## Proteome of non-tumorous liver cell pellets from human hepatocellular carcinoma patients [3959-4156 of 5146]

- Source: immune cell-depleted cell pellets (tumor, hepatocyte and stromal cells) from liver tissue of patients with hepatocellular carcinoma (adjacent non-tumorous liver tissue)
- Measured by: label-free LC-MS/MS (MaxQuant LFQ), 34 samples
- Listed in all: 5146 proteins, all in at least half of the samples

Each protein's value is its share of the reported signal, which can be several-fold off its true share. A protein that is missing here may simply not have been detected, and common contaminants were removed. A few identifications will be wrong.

- IGHV5-10-1 Immunoglobulin heavy variable 5-10-1 | 4.3 ppm, detected in 23 of 34
- ENGASE Cytosolic endo-beta-N-acetylglucosaminidase | 4.3 ppm, detected in 26 of 34
- SPPL2A Signal peptide peptidase-like 2A | 4.3 ppm, detected in 24 of 34
- DDX24 ATP-dependent RNA helicase DDX24 | 4.3 ppm, detected in 30 of 34
- RRM2B Ribonucleoside-diphosphate reductase subunit M2 B | 4.3 ppm, detected in 27 of 34
- DDB2 DNA damage-binding protein 2 | 4.3 ppm, detected in 23 of 34
- EWSR1 RNA-binding protein EWS | 4.3 ppm, detected in 21 of 34
- TACC1 Transforming acidic coiled-coil-containing protein 1 | 4.3 ppm, detected in 23 of 34
- RAB22A Ras-related protein Rab-22A | 4.3 ppm, detected in 29 of 34
- GGPS1 Geranylgeranyl pyrophosphate synthase | 4.3 ppm, detected in 26 of 34
- EGLN1 Egl nine homolog 1 | 4.3 ppm, detected in 31 of 34
- LPXN Leupaxin | 4.3 ppm, detected in 32 of 34
- RAB24 Ras-related protein Rab-24 | 4.3 ppm, detected in 27 of 34
- RCOR1/RCOR3 REST corepressor 1 | 4.3 ppm, detected in 28 of 34
- VBP1 Prefoldin subunit 3 | 4.3 ppm, detected in 26 of 34
- FNDC3B Fibronectin type III domain-containing protein 3B | 4.3 ppm, detected in 26 of 34
- ITGA4 Integrin alpha-4 | 4.3 ppm, detected in 23 of 34
- PLBD2 Putative phospholipase B-like 2 | 4.3 ppm, detected in 27 of 34
- ATP2B1 Plasma membrane calcium-transporting ATPase 1 | 4.3 ppm, detected in 24 of 34
- SLC13A5 Na(+)/citrate cotransporter | 4.3 ppm, detected in 30 of 34
- LAD1 Ladinin-1 | 4.3 ppm, detected in 23 of 34
- CWF19L1 CWF19-like protein 1 | 4.2 ppm, detected in 31 of 34
- EPM2A Laforin | 4.2 ppm, detected in 24 of 34
- SLC30A1 Proton-coupled zinc antiporter SLC30A1 | 4.2 ppm, detected in 29 of 34
- TMEM201 Transmembrane protein 201 | 4.2 ppm, detected in 29 of 34
- UACA Uveal autoantigen with coiled-coil domains and ankyrin repeats | 4.2 ppm, detected in 30 of 34
- CHPT1 Cholinephosphotransferase 1 | 4.2 ppm, detected in 25 of 34
- FPGT Fucose-1-phosphate guanylyltransferase | 4.2 ppm, detected in 27 of 34
- ITPRID2 Protein ITPRID2 | 4.2 ppm, detected in 24 of 34
- RNASE4 Ribonuclease 4 | 4.2 ppm, detected in 31 of 34
- PLEKHA1 Pleckstrin homology domain-containing family A member 1 | 4.2 ppm, detected in 23 of 34
- PPIG Peptidyl-prolyl cis-trans isomerase G | 4.2 ppm, detected in 30 of 34
- YIPF6 Protein YIPF6 | 4.2 ppm, detected in 25 of 34
- COG6 Conserved oligomeric Golgi complex subunit 6 | 4.2 ppm, detected in 27 of 34
- TRAPPC12 Trafficking protein particle complex subunit 12 | 4.2 ppm, detected in 25 of 34
- PRKACB cAMP-dependent protein kinase catalytic subunit beta | 4.2 ppm, detected in 24 of 34
- TTC17 Tetratricopeptide repeat protein 17 | 4.2 ppm, detected in 28 of 34
- EXOC6B Exocyst complex component 6B | 4.2 ppm, detected in 24 of 34
- PPAN Suppressor of SWI4 1 homolog | 4.2 ppm, detected in 21 of 34
- ENPP4 Bis(5'-adenosyl)-triphosphatase ENPP4 | 4.2 ppm, detected in 31 of 34
- DYNLT1 Dynein light chain Tctex-type 1 | 4.2 ppm, detected in 22 of 34
- RILP Rab-interacting lysosomal protein | 4.2 ppm, detected in 28 of 34
- CPN1 Carboxypeptidase N catalytic chain | 4.2 ppm, detected in 23 of 34
- LIG3 DNA ligase 3 | 4.2 ppm, detected in 32 of 34
- NMNAT1 Nicotinamide/nicotinic acid mononucleotide adenylyltransferase 1 | 4.2 ppm, detected in 31 of 34
- PLPP1 Phospholipid phosphatase 1 | 4.2 ppm, detected in 25 of 34
- ATG4B Cysteine protease ATG4B | 4.2 ppm, detected in 24 of 34
- CCDC127 Coiled-coil domain-containing protein 127 | 4.1 ppm, detected in 31 of 34
- BLOC1S4 Biogenesis of lysosome-related organelles complex 1 subunit 4 | 4.1 ppm, detected in 25 of 34
- PHAF1 Phagosome assembly factor 1 | 4.1 ppm, detected in 21 of 34
- BCAP29 B-cell receptor-associated protein 29 | 4.1 ppm, detected in 27 of 34
- ACSS1 Acetyl-coenzyme A synthetase 2-like, mitochondrial | 4.1 ppm, detected in 31 of 34
- MAN2B2 Epididymis-specific alpha-mannosidase | 4.1 ppm, detected in 24 of 34
- ECE1 Endothelin-converting enzyme 1 | 4.1 ppm, detected in 30 of 34
- HSPA13 Heat shock 70 kDa protein 13 | 4.1 ppm, detected in 29 of 34
- RANBP10 Ran-binding protein 10 | 4.1 ppm, detected in 29 of 34
- TRMT1L tRNA (guanine(27)-N(2))-dimethyltransferase | 4.1 ppm, detected in 33 of 34
- CD46 Membrane cofactor protein | 4.1 ppm, detected in 26 of 34
- ABCB6 ATP-binding cassette sub-family B member 6 | 4.1 ppm, detected in 31 of 34
- GOLGA3 Golgin subfamily A member 3 | 4.1 ppm, detected in 27 of 34
- GTF2H2C/GTF2H2 General transcription factor IIH subunit 2-like protein | 4.1 ppm, detected in 26 of 34
- RNPS1 RNA-binding protein with serine-rich domain 1 | 4.1 ppm, detected in 27 of 34
- CXorf38 Uncharacterized protein CXorf38 | 4.1 ppm, detected in 27 of 34
- MX2 Interferon-induced GTP-binding protein Mx2 | 4.1 ppm, detected in 27 of 34
- SCYL2 SCY1-like protein 2 | 4.1 ppm, detected in 29 of 34
- DNAH14 Dynein axonemal heavy chain 14 | 4.1 ppm, detected in 23 of 34
- ATXN3 Ataxin-3 | 4.1 ppm, detected in 24 of 34
- CD38 ADP-ribosyl cyclase/cyclic ADP-ribose hydrolase 1 | 4.1 ppm, detected in 29 of 34
- EXOSC3 Exosome complex component RRP40 | 4.1 ppm, detected in 27 of 34
- ALOX5 Polyunsaturated fatty acid 5-lipoxygenase | 4.1 ppm, detected in 27 of 34
- EIPR1 EARP and GARP complex-interacting protein 1 | 4.1 ppm, detected in 25 of 34
- IGHV4-4 Immunoglobulin heavy variable 4-4 | 4.1 ppm, detected in 17 of 34
- ARPIN Arpin | 4.1 ppm, detected in 28 of 34
- XPC DNA repair protein complementing XP-C cells | 4.1 ppm, detected in 29 of 34
- PKN2 Serine/threonine-protein kinase N2 | 4.1 ppm, detected in 28 of 34
- ERCC3 General transcription and DNA repair factor IIH helicase/translocase subunit XPB | 4 ppm, detected in 21 of 34
- ATP1B3 Sodium/potassium-transporting ATPase subunit beta-3 | 4 ppm, detected in 27 of 34
- INMT Indolethylamine N-methyltransferase | 4 ppm, detected in 20 of 34
- SLC35F6 Solute carrier family 35 member F6 | 4 ppm, detected in 28 of 34
- UPF2 Regulator of nonsense transcripts 2 | 4 ppm, detected in 23 of 34
- SERPINB8 Serpin B8 | 4 ppm, detected in 25 of 34
- PTGS1 Prostaglandin G/H synthase 1 | 4 ppm, detected in 26 of 34
- ASH2L Set1/Ash2 histone methyltransferase complex subunit ASH2 | 4 ppm, detected in 26 of 34
- MOCS3 Adenylyltransferase and sulfurtransferase MOCS3 | 4 ppm, detected in 28 of 34
- GPR89A/GPR89B Golgi pH regulator A | 4 ppm, detected in 25 of 34
- MINPP1 Multiple inositol polyphosphate phosphatase 1 | 4 ppm, detected in 29 of 34
- FPGS Folylpolyglutamate synthase, mitochondrial | 4 ppm, detected in 25 of 34
- COG8 Conserved oligomeric Golgi complex subunit 8 | 4 ppm, detected in 25 of 34
- TIMM29 Mitochondrial import inner membrane translocase subunit Tim29 | 4 ppm, detected in 29 of 34
- STRIP1 Striatin-interacting protein 1 | 4 ppm, detected in 23 of 34
- EPM2AIP1 EPM2A-interacting protein 1 | 4 ppm, detected in 25 of 34
- NXF1 Nuclear RNA export factor 1 | 4 ppm, detected in 19 of 34
- STK38 Serine/threonine-protein kinase 38 | 4 ppm, detected in 27 of 34
- MARK2 Serine/threonine-protein kinase MARK2 | 4 ppm, detected in 23 of 34
- ARHGAP18 Rho GTPase-activating protein 18 | 4 ppm, detected in 28 of 34
- RTF1 RNA polymerase-associated protein RTF1 homolog | 4 ppm, detected in 27 of 34
- HDAC2 Histone deacetylase 2 | 4 ppm, detected in 24 of 34
- COX15 Heme A synthase COX15 | 4 ppm, detected in 28 of 34
- TNFAIP8 Tumor necrosis factor alpha-induced protein 8 | 4 ppm, detected in 23 of 34
- NUDT8 Mitochondrial coenzyme A diphosphatase NUDT8 | 3.9 ppm, detected in 29 of 34
- OGT UDP-N-acetylglucosamine--peptide N-acetylglucosaminyltransferase 110 kDa subunit | 3.9 ppm, detected in 26 of 34
- ARAP1 Arf-GAP with Rho-GAP domain, ANK repeat and PH domain-containing protein 1 | 3.9 ppm, detected in 21 of 34
- SLC25A19 Mitochondrial thiamine pyrophosphate carrier | 3.9 ppm, detected in 27 of 34
- TSPAN8 Tetraspanin-8 | 3.9 ppm, detected in 24 of 34
- MAPKAPK2 MAP kinase-activated protein kinase 2 | 3.9 ppm, detected in 30 of 34
- PCID2 PCI domain-containing protein 2 | 3.9 ppm, detected in 31 of 34
- PTEN Phosphatidylinositol 3,4,5-trisphosphate 3-phosphatase and dual-specificity protein phosphatase PTEN | 3.9 ppm, detected in 29 of 34
- TMEM143 Transmembrane protein 143 | 3.9 ppm, detected in 21 of 34
- UBE2Q1 Ubiquitin-conjugating enzyme E2 Q1 | 3.9 ppm, detected in 29 of 34
- ACTB Actin beta | 3.9 ppm, detected in 22 of 34
- HBQ1 Hemoglobin subunit theta-1 | 3.9 ppm, detected in 25 of 34
- CLN5 Bis(monoacylglycero)phosphate synthase CLN5 | 3.9 ppm, detected in 26 of 34
- PDK2 [Pyruvate dehydrogenase (acetyl-transferring)] kinase isozyme 2, mitochondrial | 3.9 ppm, detected in 30 of 34
- H7C417 CRAL-TRIO domain-containing protein | 3.9 ppm, detected in 24 of 34
- MYL11 Myosin regulatory light chain 11 | 3.9 ppm, detected in 18 of 34
- DHRS11 Dehydrogenase/reductase SDR family member 11 | 3.9 ppm, detected in 25 of 34
- ISYNA1 Inositol-3-phosphate synthase 1 | 3.9 ppm, detected in 25 of 34
- PNKP Bifunctional polynucleotide phosphatase/kinase | 3.9 ppm, detected in 27 of 34
- PRPF38B Pre-mRNA-splicing factor 38B | 3.9 ppm, detected in 25 of 34
- COX11 Cytochrome c oxidase assembly protein COX11, mitochondrial | 3.9 ppm, detected in 28 of 34
- ARMH3 Armadillo-like helical domain-containing protein 3 | 3.8 ppm, detected in 27 of 34
- IGF2BP2 Insulin-like growth factor 2 mRNA-binding protein 2 | 3.8 ppm, detected in 25 of 34
- AIDA Axin interactor, dorsalization-associated protein | 3.8 ppm, detected in 28 of 34
- KIF2A Kinesin-like protein KIF2A | 3.8 ppm, detected in 28 of 34
- CDC16 Cell division cycle protein 16 homolog | 3.8 ppm, detected in 28 of 34
- MAP1B Microtubule-associated protein 1B | 3.8 ppm, detected in 22 of 34
- IMP4 U3 small nucleolar ribonucleoprotein protein IMP4 | 3.8 ppm, detected in 25 of 34
- OXCT1 Succinyl-CoA:3-ketoacid coenzyme A transferase 1, mitochondrial | 3.8 ppm, detected in 26 of 34
- CD55 Complement decay-accelerating factor | 3.8 ppm, detected in 26 of 34
- WNT2B Protein Wnt-2b | 3.8 ppm, detected in 24 of 34
- POLR2C DNA-directed RNA polymerase II subunit RPB3 | 3.8 ppm, detected in 31 of 34
- RBM28 RNA-binding protein 28 | 3.8 ppm, detected in 30 of 34
- SPAG17 Sperm-associated antigen 17 | 3.8 ppm, detected in 17 of 34
- TUBG1/TUBG2 Tubulin gamma-1 chain | 3.8 ppm, detected in 29 of 34
- AGFG1 Arf-GAP domain and FG repeat-containing protein 1 | 3.8 ppm, detected in 25 of 34
- MLX Max-like protein X | 3.8 ppm, detected in 29 of 34
- HLA-DQA1 HLA class II histocompatibility antigen, DQ alpha 1 chain | 3.8 ppm, detected in 26 of 34
- ADD2 Beta-adducin | 3.8 ppm, detected in 28 of 34
- RETN Resistin | 3.8 ppm, detected in 28 of 34
- RRP9 U3 small nucleolar RNA-interacting protein 2 | 3.8 ppm, detected in 30 of 34
- GBP4 Guanylate-binding protein 4 | 3.8 ppm, detected in 25 of 34
- MRPL55 Large ribosomal subunit protein mL55 | 3.7 ppm, detected in 30 of 34
- GXYLT1 Glucoside xylosyltransferase 1 | 3.7 ppm, detected in 29 of 34
- LARP4 La-related protein 4 | 3.7 ppm, detected in 27 of 34
- CDK4 Cyclin-dependent kinase 4 | 3.7 ppm, detected in 20 of 34
- ITGAX Integrin alpha-X | 3.7 ppm, detected in 32 of 34
- NPEPL1 Probable aminopeptidase NPEPL1 | 3.7 ppm, detected in 28 of 34
- ARFGAP1 ADP-ribosylation factor GTPase-activating protein 1 | 3.7 ppm, detected in 28 of 34
- LRRC41 Leucine-rich repeat-containing protein 41 | 3.7 ppm, detected in 27 of 34
- MSH3 DNA mismatch repair protein Msh3 | 3.7 ppm, detected in 27 of 34
- NOP10 H/ACA ribonucleoprotein complex subunit 3 | 3.7 ppm, detected in 26 of 34
- VMP1 Vacuole membrane protein 1 | 3.7 ppm, detected in 27 of 34
- SGPP1 Sphingosine-1-phosphate phosphatase 1 | 3.7 ppm, detected in 20 of 34
- LMF1 Lipase maturation factor 1 | 3.7 ppm, detected in 31 of 34
- RCN2 Reticulocalbin-2 | 3.7 ppm, detected in 29 of 34
- COPS8 COP9 signalosome complex subunit 8 | 3.7 ppm, detected in 26 of 34
- RNF40 E3 ubiquitin-protein ligase BRE1B | 3.7 ppm, detected in 21 of 34
- MMP14 Matrix metalloproteinase-14 | 3.7 ppm, detected in 19 of 34
- MRTO4 mRNA turnover protein 4 homolog | 3.7 ppm, detected in 25 of 34
- AMPD3 AMP deaminase 3 | 3.7 ppm, detected in 29 of 34
- SLC12A7 Solute carrier family 12 member 7 | 3.7 ppm, detected in 28 of 34
- SLC35B2 Adenosine 3'-phospho 5'-phosphosulfate transporter 1 | 3.7 ppm, detected in 29 of 34
- NRAS GTPase NRas | 3.7 ppm, detected in 26 of 34
- EXOSC2 Exosome complex component RRP4 | 3.7 ppm, detected in 26 of 34
- LSM1 U6 snRNA-associated Sm-like protein LSm1 | 3.7 ppm, detected in 25 of 34
- NOS1AP Carboxyl-terminal PDZ ligand of neuronal nitric oxide synthase protein | 3.7 ppm, detected in 27 of 34
- DNAJB4 DnaJ homolog subfamily B member 4 | 3.6 ppm, detected in 29 of 34
- MT-CYB Cytochrome b | 3.6 ppm, detected in 27 of 34
- C11orf68 UPF0696 protein C11orf68 | 3.6 ppm, detected in 26 of 34
- PKN1 Serine/threonine-protein kinase N1 | 3.6 ppm, detected in 25 of 34
- TIA1 Cytotoxic granule associated RNA binding protein TIA1 | 3.6 ppm, detected in 18 of 34
- XRN1 5'-3' exoribonuclease 1 | 3.6 ppm, detected in 27 of 34
- CCL19 C-C motif chemokine 19 | 3.6 ppm, detected in 20 of 34
- ITM2B Integral membrane protein 2B | 3.6 ppm, detected in 23 of 34
- BIN1 Myc box-dependent-interacting protein 1 | 3.6 ppm, detected in 27 of 34
- CHST13 Carbohydrate sulfotransferase 13 | 3.6 ppm, detected in 28 of 34
- EMC7 Endoplasmic reticulum membrane protein complex subunit 7 | 3.6 ppm, detected in 24 of 34
- ACBD4 Acyl-CoA-binding domain-containing protein 4 | 3.6 ppm, detected in 27 of 34
- ZAP70 Tyrosine-protein kinase ZAP-70 | 3.6 ppm, detected in 26 of 34
- PRORP Mitochondrial ribonuclease P catalytic subunit | 3.6 ppm, detected in 28 of 34
- GALNT1 Polypeptide N-acetylgalactosaminyltransferase 1 | 3.6 ppm, detected in 26 of 34
- PANK1 Pantothenate kinase 1 | 3.6 ppm, detected in 30 of 34
- MAN1B1 Endoplasmic reticulum mannosyl-oligosaccharide 1,2-alpha-mannosidase | 3.6 ppm, detected in 31 of 34
- EEPD1 Endonuclease/exonuclease/phosphatase family domain-containing protein 1 | 3.6 ppm, detected in 26 of 34
- RBP7 Retinoid-binding protein 7 | 3.6 ppm, detected in 25 of 34
- NDUFAF5 Arginine-hydroxylase NDUFAF5, mitochondrial | 3.6 ppm, detected in 26 of 34
- NDUFB6 NADH dehydrogenase [ubiquinone] 1 beta subcomplex subunit 6 | 3.6 ppm, detected in 30 of 34
- PLXDC2 Plexin domain-containing protein 2 | 3.5 ppm, detected in 31 of 34
- COMMD1 COMM domain-containing protein 1 | 3.5 ppm, detected in 28 of 34
- BTAF1 TATA-binding protein-associated factor 172 | 3.5 ppm, detected in 27 of 34
- TRIM47 E3 ubiquitin-protein ligase TRIM47 | 3.5 ppm, detected in 30 of 34
- CIAO3 Cytosolic iron-sulfur assembly component 3 | 3.5 ppm, detected in 27 of 34
- EDEM3 ER degradation-enhancing alpha-mannosidase-like protein 3 | 3.5 ppm, detected in 29 of 34
- JAK1 Tyrosine-protein kinase JAK1 | 3.5 ppm, detected in 27 of 34
- NUP188 Nucleoporin NUP188 | 3.5 ppm, detected in 30 of 34
- HTRA1 Serine protease HTRA1 | 3.5 ppm, detected in 28 of 34
- STS Steryl-sulfatase | 3.5 ppm, detected in 22 of 34
- GUCY1A1 Guanylate cyclase soluble subunit alpha-1 | 3.5 ppm, detected in 26 of 34